ndx-2 (Putative nudix hydrolase 2) in Caenorhabditis elegans

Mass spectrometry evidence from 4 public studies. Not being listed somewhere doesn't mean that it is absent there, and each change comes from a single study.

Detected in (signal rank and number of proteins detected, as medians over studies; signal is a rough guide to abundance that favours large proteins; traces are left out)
whole animal  rank 2500 of 4300 (1 study)
whole body  rank 3500 of 5700 (2 studies, 3300 to 3700)

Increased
whole adult Caenorhabditis elegans worms fed E. coli HT115; tif-1A RNAi vs control RNAi at adult day 12: quantified only in tif-1A day 12 (n=5)

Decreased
whole adult Caenorhabditis elegans worms fed E. coli HT115; adult day 12 vs adult day 2, both control RNAi: quantified only in control day 2 (n=5)